# THI20 (Hydroxymethylpyrimidine/phosphomethylpyrimidine kinase THI20), Saccharomyces cerevisiae [Q08224]

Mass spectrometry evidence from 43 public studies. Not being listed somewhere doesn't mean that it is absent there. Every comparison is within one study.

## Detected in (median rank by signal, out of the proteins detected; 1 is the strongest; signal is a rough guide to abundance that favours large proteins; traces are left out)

• colonies	rank 230 of 2500 (1 study)
• meiotic cells	rank 900 of 2600 (1 study)
• cultured cells	rank 1600 of 3500 (37 studies, middle half 1100 to 2200)

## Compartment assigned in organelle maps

• cytosol	yeast cells

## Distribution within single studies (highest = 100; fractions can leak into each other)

• fractions of cultured cells: cytosol 100

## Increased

• wild-type Saccharomyces cerevisiae cells grown in SCD medium; tunicamycin (4 h) vs untreated: 37x (n=4)
• wild-type Saccharomyces cerevisiae cells grown in SCD medium; tunicamycin (2 h) vs untreated: 2.3x (n=4)
• wild-type Saccharomyces cerevisiae cells grown in SCD medium; rpn4 deletion vs wild type, both untreated: 3.1x (n=4)
• wild-type Saccharomyces cerevisiae cells grown in SCD medium; tunicamycin (4 h) vs untreated, in rpn4 deletion cells: 6.6x (n=4)
• Saccharomyces cerevisiae cells; 42 °C for 60 min vs 25 °C, Hsf1-depleted Msn2/4-deleted cells: quantified only in Mutant pellet 42C (n=3)
• Saccharomyces cerevisiae cells; 37 °C for 60 min vs 25 °C, Hsf1-depleted Msn2/4-deleted cells: quantified only in Mutant pellet 37C (n=3)
• Saccharomyces cerevisiae cells; Hsf1 depletion with Msn2/Msn4 deletion vs wild type, at 37 °C for 60 min: quantified only in Mutant pellet 37C (n=3)
• exponentially growing Saccharomyces cerevisiae W303 cells in YEPD medium at 25 °C; ubc4 deletion vs wild type: 1.4x (n=3)
• clarified lysate of Saccharomyces cerevisiae BY4742 cells from log-phase culture; desiccated and rehydrated soluble fraction vs total lysate: 1.7x (n=3)
• whole-cell homogenate of Saccharomyces cerevisiae (strain SSY122) cells grown in SCD medium; 8 mM DTT (2 h) vs untreated: 19x (n=3)
• whole-cell homogenate of Saccharomyces cerevisiae (strain SSY122) cells grown in SCD medium; 2 ug/ml tunicamycin (3 h) vs untreated: 32x (n=3)
• Saccharomyces cerevisiae cells; ethanol vs glucose as carbon source, wild type: 10x (n=4)
• haploid Saccharomyces cerevisiae cells grown in SCD medium; prior heat shock vs no heat shock, 1 h glucose starvation: 2.4x (n=4)
• haploid Saccharomyces cerevisiae cells grown in SCD medium; prior heat shock vs no heat shock, 20 h glucose starvation: 2.2x (n=4)
• haploid Saccharomyces cerevisiae cells grown in SCD medium; prior heat shock vs no heat shock, 1 h glucose starvation with antimycin A: 2.8x (n=4)
• haploid Saccharomyces cerevisiae cells grown in SCD medium; prior heat shock vs no heat shock, 20 h glucose starvation with antimycin A: 3.7x (n=4)

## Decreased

• Saccharomyces cerevisiae chemostat cultures at dilution rate 0.2 per hour; nitrogen limitation (C/N 30) vs carbon limitation: 1.7x (n=2)
• Saccharomyces cerevisiae chemostat cultures at dilution rate 0.2 per hour; nitrogen limitation (C/N 50) vs carbon limitation: 1.5x (n=2)
• whole cells of Saccharomyces cerevisiae strain BY4741; oleate vs glucose as carbon source: 2.1x (n=4)

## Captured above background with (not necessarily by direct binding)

• anti-HA pull-downs from Saccharomyces cerevisiae cell lysates; HA-PUB1 mutant N pull-down vs background control pull-down: 4.3x (n=5)